== Proteins of stallion (Equus caballus) seminal plasma (1 to 276 of 553) ==

Seminal plasma is the cell-free fluid of the ejaculate, left once the spermatozoa are removed. It is made mostly of secretions from the accessory sex glands and the epididymis. These secretions coat, nourish and protect sperm, and they modulate the female reproductive tract. The fluid here came from ejaculates of adult stallions and was profiled by label-free LC-MS/MS.

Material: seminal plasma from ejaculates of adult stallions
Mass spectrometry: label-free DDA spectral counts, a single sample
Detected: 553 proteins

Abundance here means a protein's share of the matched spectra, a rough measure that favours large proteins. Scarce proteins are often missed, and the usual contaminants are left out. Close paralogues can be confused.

rank	gene	protein id	protein name	share (%)
1	P81121	P81121	Seminal plasma protein HSP-1	3.9
2	CRISP3	O19010	Cysteine-rich secretory protein 3	3.1
3	LTF	O77811	Lactotransferrin	2.9
4	ALB	P35747	Albumin	2.8
5	LOC100070087	A0A3Q2HNU3	Fibronectin type-II domain-containing protein	2.7
6	KLK1E2	Q6H321	Kallikrein-1E2	1.9
7	A0A5F5PKJ3	A0A5F5PKJ3	Fibronectin type-II domain-containing protein	1.7
8	A0A3Q2I719	A0A3Q2I719	Fibronectin type-II domain-containing protein	1.6
9	PIGR	A0A9L0T780	Polymeric immunoglobulin receptor	1.6
10	LOC106781590	A0A3Q2I1A3	Kazal-like domain-containing protein	1.4
11	CAT	F7D854	Catalase	1.4
12	CLU	Q29482	Clusterin	1.3
13	LOC100053601	A0A5F5PQP7	Lipocalin/cytosolic fatty-acid binding domain-containing protein	0.97
14	QSOX1	A0A9L0S1K0	Sulfhydryl oxidase	0.89
15	SOD3	A0A9L0SUY6	Superoxide dismutase	0.85
16	LCN2	A0A9L0SLH9	Lipocalin 2	0.75
17	LOC111767504	A0A3Q2KXH2	Aminopeptidase	0.72
18	A0A9L0RX39	A0A9L0RX39	Ig-like domain-containing protein	0.7
19	GANAB	F7C4H8	Neutral alpha-glucosidase AB	0.69
20	CST3	A0A3Q2I5T2	Cystatin C	0.69
21	TF	P27425	Serotransferrin	0.67
22	LOC102149479	A0A9L0S0X5	Kazal-like domain-containing protein	0.65
23	A0A3Q2HEG1	A0A3Q2HEG1	Fibronectin type-II domain-containing protein	0.63
24	LRP2	F6ZGI6	Low-density lipoprotein receptor-related protein 2	0.6
25	F6Z570	F6Z570	Glutathione peroxidase	0.58
26	ACE	F6ZSR4	Angiotensin-converting enzyme	0.57
27	CP	F6PQ46	Ceruloplasmin	0.56
28	MAN2B1	A0A3Q2L4I6	Alpha-mannosidase	0.56
29	A0A3Q2H3B8	A0A3Q2H3B8	Metalloproteinase inhibitor 2	0.55
30	NPC2	F7CIW5	NPC intracellular cholesterol transporter 2	0.53
31	A0A3Q2GVZ5	A0A3Q2GVZ5	Jacalin-type lectin domain-containing protein	0.52
32	NT5E	A0A3Q2H8Y8	5'-nucleotidase	0.51
33	PLA2G10	F6YIJ4	Phospholipase A2	0.5
34	ACTG1	F7A5E3	Actin-2	0.5
35	HYOU1	A0A9L0R567	Hypoxia up-regulated protein 1	0.5
36	F7DXY0	F7DXY0	Glutathione hydrolase	0.5
37	HSP90AA1	Q9GKX7	Heat shock protein HSP 90-alpha	0.49
38	EDIL3	F6VKK6	EGF-like repeat and discoidin I-like domain-containing protein 3	0.49
39	NUCB2	A0A9L0TMZ6	Nucleobindin 2	0.47
40	LCN15	A0A9L0RF79	Lipocalin 15	0.47
41	FOLR2	A0A3Q2LMS3	Folate receptor beta	0.44
42	F2YMM5	F2YMM5	Muellerian-inhibiting factor	0.43
43	LOC111771777	A0A9L0S3D0	Glia-derived nexin	0.42
44	GBA1	F6WDY8	Glucosylceramidase	0.41
45	SERPINF1	A0A9L0TIY3	Serpin family F member 1	0.41
46	ALPL	A0A3Q2GYF5	Alkaline phosphatase	0.41
47	MME	F7B8E7	Neprilysin	0.4
48	CTSV	A0A3Q2H4E7	Cathepsin V	0.4
49	CES5A	F7C7A8	Carboxylic ester hydrolase	0.39
50	H9GZT5	H9GZT5	Ig-like domain-containing protein	0.38
51	P4HB	A0A9L0RNA6	Protein disulfide-isomerase	0.38
52	ANXA4	F6S9R7	Annexin	0.37
53	AGA	A0A5F5PLI4	N(4)-(Beta-N-acetylglucosaminyl)-L-asparaginase	0.37
54	ANXA2	A0A9L0RJG1	Annexin	0.37
55	B3GNT2	F6XBJ7	Hexosyltransferase	0.37
56	CD109	A0A3Q2H3X2	CD109 antigen	0.37
57	EGF	F7B762	Pro-epidermal growth factor	0.36
58	PEBP4	A0A9L0T910	Phosphatidylethanolamine binding protein 4	0.35
59	AKAP4	F6Y5Z4	A-kinase anchoring protein 4	0.35
60	AZGP1	A0A3Q2I8Y6	Zinc-alpha-2-glycoprotein	0.33
61	PAM	A0A5F5PQU7	Peptidylglycine alpha-amidating monooxygenase	0.33
62	CKB	A0A9L0S9S1	Creatine kinase B-type	0.32
63	LOC100050992	A0A3Q2HQV6	Carboxylic ester hydrolase	0.32
64	IGL	A0A0A1E6H1	Immmunoglobulin lambda light chain variable region	0.32
65	LOC100147151	F7CWC8	Amine oxidase	0.32
66	HEXB	F6VE62	Beta-hexosaminidase	0.31
67	GAPDH	F6YV40	Glyceraldehyde-3-phosphate dehydrogenase	0.31
68	HSPA2	A0A3Q2HZW1	Heat shock-related 70 kDa protein 2	0.3
69	ALDH1A1	P15437	Aldehyde dehydrogenase 1A1	0.3
70	EZR	F7BPT4	Ezrin	0.3
71	SORL1	A0A3Q2H916	Sortilin-related receptor	0.3
72	A0A3Q2LLY5	A0A3Q2LLY5	Kazal-like domain-containing protein	0.3
73	ECM1	F6QYS3	Extracellular matrix protein 1	0.3
74	LOC100069299	A0A3Q2HUY8	adenosylhomocysteinase	0.29
75	CPE	A0A9L0RG82	Carboxypeptidase E	0.29
76	SELENBP1	F7CI32	Methanethiol oxidase	0.28
77	GPI	A0A9L0SXU9	Glucose-6-phosphate isomerase	0.28
78	NUCB1	A0A3Q2KN19	Nucleobindin-1	0.28
79	CRISP1	A0A9R1SSQ2	Cysteine rich secretory protein 1	0.28
80	A0A3Q2IDD1	A0A3Q2IDD1	Fibronectin type-II domain-containing protein	0.27
81	DNASE1	Q4AEE3	Deoxyribonuclease-1	0.27
82	A0A9L0RBQ7	A0A9L0RBQ7	Calreticulin	0.26
83	HSPB1	A0A3Q2GTN6	Heat shock protein beta-1	0.26
84	PROM1	A0A9L0TQC0	Prominin 1	0.26
85	LDHB	A0A3Q2LJK9	L-lactate dehydrogenase	0.26
86	C13H16orf89	F6XS73	Chromosome 13 C16orf89 homolog	0.25
87	CCT8	A0A9L0T8Z9	T-complex protein 1 subunit theta	0.25
88	CCT3	F6V3D5	T-complex protein 1 subunit gamma	0.25
89	B2M	P30441	Beta-2-microglobulin	0.25
90	ALDOA	A0A3Q2L254	Fructose-bisphosphate aldolase	0.25
91	A0A9L0SR64	A0A9L0SR64	Glutathione S-transferase	0.25
92	ENO1	A0A3Q2IEM4	phosphopyruvate hydratase	0.25
93	YWHAZ	A0A9L0SRR1	Tyrosine 3-monooxygenase/tryptophan 5-monooxygenase activation protein zeta	0.24
94	HSPA4L	A0A9L0R8B3	Heat shock 70 kDa protein 4L	0.24
95	ENPP2	A0A3Q2HYR4	Autotaxin	0.23
96	SERPINA1	A0A5F5PRE7	Serpin family A member 1	0.23
97	IGHC1	Q95M34	Immunoglobulin gamma 1 heavy chain constant region	0.23
98	MMP2	A0A3Q2H348	72 kDa type IV collagenase	0.23
99	DPP4	A0A3Q2I3I7	Dipeptidyl peptidase 4	0.23
100	TPI1	F6TZS9	Triosephosphate isomerase	0.23
101	TPP1	F6TJX5	Tripeptidyl-peptidase 1	0.23
102	ELSPBP1	A0A9L0SM97	Epididymal sperm-binding protein 1	0.23
103	CAND1	A0A9L0TIB6	Cullin associated and neddylation dissociated 1	0.23
104	ABCC4	F6S0U9	Multidrug resistance-associated protein 4	0.23
105	HSPA1L	A0A9L0QWJ4	Heat shock 70 kDa protein 1-like	0.23
106	CCT5	F6UH83	T-complex protein 1 subunit epsilon	0.22
107	A0A9L0R9V3	A0A9L0R9V3	Kazal-like domain-containing protein	0.22
108	TUBB4A	F7BHV8	Tubulin beta chain	0.22
109	PGK2	Q8MIF7	Phosphoglycerate kinase 2	0.21
110	SOD1	P00443	Superoxide dismutase [Cu-Zn]	0.21
111	VCP	A0A3Q2HWP9	Transitional endoplasmic reticulum ATPase	0.2
112	F7D216	F7D216	Serine protease inhibitor Kazal-type 1	0.2
113	PDIA3	A0A9L0SBW6	Protein disulfide-isomerase	0.2
114	PTGDS	O97921	Prostaglandin-H2 D-isomerase	0.2
115	K9K429	K9K429	78 kDa glucose-regulated protein-like protein	0.2
116	ST3GAL1	F6Q8K7	CMP-N-acetylneuraminate-beta-galactosamide-alpha-2,3-sialyltransferase 1	0.2
117	CPN1	F6WZA8	Carboxypeptidase N catalytic chain	0.2
118	SERPINF2	A0A9L0TER8	Serpin family F member 2	0.2
119	GSN	Q28372	Gelsolin	0.2
120	HSP90B1	A0A9L0T291	Endoplasmin	0.19
121	PGAM2	A0A9L0TKB5	Phosphoglycerate mutase	0.19
122	SPINT4	A0A5F5PRM3	Serine peptidase inhibitor, Kunitz type 4	0.19
123	LGALS3BP	A0A3Q2I8H8	Galectin-3-binding protein	0.19
124	CCT4	F6Z6Q7	T-complex protein 1 subunit delta	0.19
125	spneu	Q70GG4	Seminal plasma protein 2	0.19
126	ANXA5	A0A3Q2I5B6	Annexin	0.18
127	SERPINA3	F6ZLR1	Serpin family A member 3	0.18
128	GLB1	A0A3Q2ID54	Beta-galactosidase	0.18
129	SCGN	F6VXU6	Secretagogin	0.18
130	MANBA	A0A9L0TSA5	Beta-mannosidase	0.18
131	SDF4	F6PNM1	45 kDa calcium-binding protein	0.18
132	CCT2	F6TK05	T-complex protein 1 subunit beta	0.18
133	GDI1	A0A3Q2HND7	Rab GDP dissociation inhibitor	0.18
134	PROS1	A0A3Q2HAN3	Vitamin K-dependent protein S	0.17
135	PRKAR1A	A0A9L0TGY4	cAMP-dependent protein kinase type I-alpha regulatory subunit	0.17
136	LOC102149178	A0A3Q2GSA0	CUB domain-containing protein	0.17
137	TCP1	A0A3Q2HLJ5	T-complex protein 1 subunit alpha	0.17
138	CST6	A0A9L0R179	Cystatin E/M	0.16
139	PPIB	F6X2E1	Peptidyl-prolyl cis-trans isomerase B	0.16
140	A0A3Q2GSZ5	A0A3Q2GSZ5	Jacalin-type lectin domain-containing protein	0.16
141	LPL	F6QUF7	Lipoprotein lipase	0.16
142	CTSA	F6QJ78	Carboxypeptidase	0.16
143	PKM	A0A3Q2I196	Pyruvate kinase	0.16
144	PRDX6	F7AXI9	Peroxiredoxin-6	0.16
145	LCP1	A0A5F5Q0H5	Lymphocyte cytosolic protein 1	0.16
146	ODF2	A0A3Q2H439	Outer dense fiber protein 2	0.16
147	MDH1	A0A9L0S5Z4	Malate dehydrogenase	0.16
148	ANXA1	Q8HZM6	Annexin A1	0.16
149	CCT7	A0A9L0R3C5	T-complex protein 1 subunit eta	0.16
150	A2M	F6RI47	Alpha-2-macroglobulin	0.16
151	UBB	Q8MKD1	Polyubiquitin-B	0.16
152	EEF1A1	A2Q0Z0	Elongation factor 1-alpha 1	0.16
153	MINPP1	A0A9L0TIY7	Multiple inositol polyphosphate phosphatase 1	0.16
154	QPCT	F6W773	Glutaminyl-peptide cyclotransferase	0.15
155	GDI2	A0A9L0TG45	Rab GDP dissociation inhibitor	0.15
156	PSAP	F6YQM5	Prosaposin	0.15
157	SPINK5	F6W1Z1	Serine peptidase inhibitor Kazal type 5	0.15
158	CTH	A0A9L0R180	Cystathionine gamma-lyase	0.15
159	F6XA04	F6XA04	14-3-3 protein epsilon	0.15
160	PLA2G7	A0A9L0S6X4	1-alkyl-2-acetylglycerophosphocholine esterase	0.15
161	ADAM7	A0A3Q2GXG2	ADAM metallopeptidase domain 7	0.15
162	LGMN	F6QSX9	Legumain	0.15
163	PATE1	F7AWN0	Prostate and testis expressed 1	0.15
164	TFF3	F7DVQ8	Trefoil factor 3	0.15
165	LOC100050685	A0A9L0SFT5	Carboxylic ester hydrolase	0.15
166	CTSS	F6VUW2	Cathepsin S	0.15
167	SRPRA	F7D2J2	Signal recognition particle receptor subunit alpha	0.14
168	HTRA1	A0A3Q2H9Q8	Serine protease HTRA1	0.14
169	JCHAIN	A0A0B4J1C4	Joining chain of multimeric IgA and IgM	0.14
170	TMPRSS2	A0A9L0T1K7	Transmembrane serine protease 2	0.14
171	EEF1G	A2Q127	Elongation factor 1-gamma	0.14
172	HSPA8	A2Q0Z1	Heat shock cognate 71 kDa protein	0.14
173	LOC100067869	F6XWM5	Haptoglobin	0.14
174	GAA	F6W5W1	Lysosomal alpha-glucosidase	0.14
175	CTSD	A0A9L0TJA6	Cathepsin D	0.13
176	AKR1B1	A0A3Q2HCD2	Aldo-keto reductase family 1 member B1	0.13
177	GALNT2	A0A9L0SRA1	Polypeptide N-acetylgalactosaminyltransferase	0.13
178	BASP1	A0A5F5PF14	Brain abundant membrane attached signal protein 1	0.13
179	DNASE1L1	F6QK77	Deoxyribonuclease-1-like 1	0.13
180	Q95182	Q95182	Major allergen Equ c 1	0.13
181	CALCB	Q9N0T3	Calcitonin gene-related peptide 2	0.13
182	SLC2A3	A0A9L0RYT5	Solute carrier family 2, facilitated glucose transporter member 3	0.13
183	ACTN4	A0A3Q2I5S8	F-actin cross-linking protein	0.13
184	IGFBP6	A0A9L0RQ35	Insulin-like growth factor-binding protein 6	0.13
185	SMPD1	F6PH25	Sphingomyelin phosphodiesterase	0.12
186	SLC5A12	F7AKS1	Solute carrier family 5 member 12	0.12
187	A0A5F5PKG3	A0A5F5PKG3	BPI fold-containing family A member 1	0.12
188	LOC100061598	A0A9L0SI33	Protein S100-A9	0.12
189	GNB1	A0A3Q2LQH7	G protein subunit beta 1	0.12
190	MMP7	A0A9L0T9Q1	Matrix metallopeptidase 7	0.12
191	LOC100067932	F6UD89	tryptase	0.12
192	PDCD6IP	A0A3Q2HWB5	Programmed cell death 6-interacting protein	0.12
193	HEXA	A0A5F5PPC4	Beta-hexosaminidase	0.12
194	ATP6V1A	F6YBT5	V-type proton ATPase catalytic subunit A	0.12
195	C3	A0A9L0RG95	Complement C3	0.12
196	F6Z2I7	F6Z2I7	Glutathione S-transferase	0.12
197	BCAM	A0A9L0SUV9	Basal cell adhesion molecule	0.12
198	PRSS8	F7BC37	Serine protease 8	0.11
199	IDH1	A0A9L0TM63	isocitrate dehydrogenase (NADP(+))	0.11
200	AK1	A0A3Q2IFY3	Adenylate kinase isoenzyme 1	0.11
201	TCN2	A0A9L0TR27	Transcobalamin-2	0.11
202	EHD1	F6U2W9	EH domain-containing protein 1	0.11
203	LOC100050764	A0A3Q2H8G8	Carboxylic ester hydrolase	0.11
204	EFNA1	F6WFS0	Ephrin-A1	0.11
205	SPP1	F7AYC1	Secreted phosphoprotein 1	0.11
206	FAM3D	F7B5J2	FAM3 metabolism regulating signaling molecule D	0.11
207	LOC100057504	F7D753	Disintegrin and metalloproteinase domain-containing protein 1a-like	0.11
208	NME2	A0A9L0SKQ6	Nucleoside diphosphate kinase	0.11
209	PSMA1	F6WZW6	Proteasome subunit alpha type	0.11
210	ALAD	A0A9L0RDT1	Delta-aminolevulinic acid dehydratase	0.11
211	TPPP2	A0A9L0TT02	Tubulin polymerization promoting protein family member 2	0.11
212	GLA	A0A9L0SJG7	Alpha-galactosidase	0.11
213	CDH1	F6Y0D9	Cadherin-1	0.11
214	PGD	A0A9L0TPP8	6-phosphogluconate dehydrogenase, decarboxylating	0.11
215	PEBP1	A0A9L0SYJ1	Phosphatidylethanolamine-binding protein 1	0.11
216	A0A3Q2HKL5	A0A3Q2HKL5	Calmodulin 1	0.1
217	AKAP3	A0A3Q2HIA1	A-kinase anchoring protein 3	0.1
218	LY6L	A0A5F5PF29	Lymphocyte antigen 6 family member L	0.1
219	PRPS2	F6XCZ2	Ribose-phosphate pyrophosphokinase 1	0.1
220	TIMP1	O02722	Metalloproteinase inhibitor 1	0.1
221	hrg	A0A915VF08	Histidine-rich glycoprotein	0.1
222	GNS	A0A3Q2I189	N-acetylglucosamine-6-sulfatase	0.1
223	A0A3Q2I6I4	A0A3Q2I6I4	EF-hand domain-containing protein	0.1
224	C1GALT1C1	F6WX44	C1GALT1 specific chaperone 1	0.1
225	PSMB1	F6YYB1	Proteasome subunit beta type-1	0.1
226	MAN2C1	F6YTG8	alpha-mannosidase	0.1
227	GAPDHS	A0A3Q2LU41	Glyceraldehyde-3-phosphate dehydrogenase	0.1
228	PROM2	F6U065	Prominin 2	0.1
229	ABCA14	F6UX18	ATP binding cassette subfamily A member 14	0.1
230	FGL1	A0A9L0RPP3	Fibrinogen-like protein 1	0.095
231	ARMT1	F6UY34	Sugar phosphate phosphatase	0.095
232	IGF2R	F6VWA8	Cation-independent mannose-6-phosphate receptor	0.095
233	SERPING1	F7CZW9	Serpin family G member 1	0.095
234	PARK7	A0A9L0SBB9	protein deglycase	0.095
235	LOC100072592	A0A9L0SGN6	Purine nucleoside phosphorylase	0.095
236	ST6GAL1	A0A9L0RTW4	Beta-galactoside alpha-2,6-sialyltransferase 1	0.095
237	CUTA	A0A5F5PYG9	Protein CutA	0.095
238	LOC100072403	A0A3Q2HH45	Tubulin alpha chain	0.095
239	SLPI	A0A3Q2HSY2	Secretory leukocyte peptidase inhibitor	0.095
240	RNASET2	F6XNT7	Ribonuclease T2	0.095
241	IGHM	A0A3Q2H908	Ig mu chain C region	0.095
242	ACRBP	A0A9L0R2I4	Acrosin-binding protein	0.095
243	CCT6B	A0A5F5PMG6	Chaperonin containing TCP1 subunit 6B	0.095
244	PRKAR2A	A0A3Q2GUY5	cAMP-dependent protein kinase type II-alpha regulatory subunit	0.087
245	LOC111770448	A0A3Q2HFC8	ADAM metallopeptidase domain 21	0.087
246	BSPH1	F7BI87	Binder of sperm protein homolog 1	0.087
247	GC	F6T0P6	Vitamin D-binding protein	0.087
248	DEFB126	F7BFE6	Beta-defensin	0.087
249	SERPINC1	A0A9L0S3J2	Antithrombin-III	0.087
250	BSG	A5JST8	Basigin	0.087
251	CTSL	F7BZ41	Cathepsin L	0.087
252	CDC42	A0A9L0SM89	Cell division control protein 42 homolog	0.087
253	RNASE4	F7ATC2	Ribonuclease 4	0.087
254	LOC106781639	A0A9L0SPG5	Kazal-like domain-containing protein	0.087
255	FUT8	F7DPM9	Alpha-(1,6)-fucosyltransferase	0.087
256	CTSC	A0A3Q2LHV6	Dipeptidyl peptidase 1	0.087
257	LRG1	A0A9L0T558	Leucine rich alpha-2-glycoprotein 1	0.087
258	PLIN3	A0A9L0SRM1	Perilipin 3	0.087
259	CTSZ	A0A9L0SA27	Cathepsin Z	0.087
260	A0A9R1SNF5	A0A9R1SNF5	Phosphoglycerate kinase	0.087
261	A0A3Q2H9R4	A0A3Q2H9R4	Beta-defensin	0.087
262	NPEPPS	A0A5F5PJE0	Aminopeptidase	0.078
263	LOC100051065	A0A3Q2LAR7	Carboxylic ester hydrolase	0.078
264	NAGLU	F6V812	Alpha-N-acetylglucosaminidase	0.078
265	SLC16A1	A0A3Q2HUY7	Monocarboxylate transporter 1	0.078
266	LIFR	F6WDY0	Leukemia inhibitory factor receptor	0.078
267	SORT1	F6VZ05	Sortilin	0.078
268	APOA1	A0A9L0RR06	Apolipoprotein A-I	0.078
269	DNPEP	F6WT76	Aspartyl aminopeptidase	0.078
270	PSMC3	F6R449	26S proteasome regulatory subunit 6A	0.078
271	GM2A	Q3S4D6	GM2 activator protein	0.078
272	ODF1	A0A3Q2L7U0	Outer dense fiber protein 1	0.078
273	LOC100063851	A0A9L0T5T2	LRRC37A/B like protein 1 C-terminal domain-containing protein	0.078
274	RAB11A	K9KCI9	small monomeric GTPase	0.078
275	FETUB	F6RRV1	Fetuin B	0.078
276	VAT1	F6XC16	Synaptic vesicle membrane protein VAT-1 homolog	0.078

By share of spectral counts, the most abundant proteins are the major stallion seminal plasma protein HSP-1 and several other fibronectin type-II domain proteins, together with CRISP3, lactotransferrin and kallikrein-1E2. The type-II domain proteins belong to the family that binds sperm membrane phospholipids and influences capacitation. The list also holds antioxidant enzymes (catalase, extracellular superoxide dismutase, glutathione peroxidase) and protease inhibitors of the Kazal type, which fit a protective role for the fluid towards sperm. Values are each protein's share of all spectra in the sample, not absolute amounts.